Title: PC 18:3_18:3

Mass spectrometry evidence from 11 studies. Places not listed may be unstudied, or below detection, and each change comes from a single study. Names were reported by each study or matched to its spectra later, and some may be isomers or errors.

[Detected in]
right ventricle (Ovis aries) [2 studies]
aerial parts (Arabidopsis thaliana) [1 study]
shoot (Arabidopsis thaliana) [1 study]
skeletal muscle (Danio rerio) [1 study]
fruit (Fragaria x ananassa) [1 study]
whole body (Haemonchus contortus) [1 study]
blood plasma (Homo sapiens) [1 study]
U2OS cells (Homo sapiens) [1 study]
leaf (Lactuca sativa) [1 study]
blood plasma (Mus musculus) [1 study]
blood serum (Mus musculus) [1 study]
liver (Mus musculus) [1 study]
brain (Mus musculus) [1 study]
leaf (Ocimum basilicum) [1 study]
aerial parts (Oryza sativa) [1 study]
fruit (Solanum lycopersicum) [1 study]
aerial parts (Solanum melongena) [1 study]

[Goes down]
Wilson disease vs healthy — blood plasma from people — 1.9× (n=15)
dimerizer (24 h) vs untreated — human U2OS osteosarcoma cells expressing Dmr-PERK — 1.6× (n=3)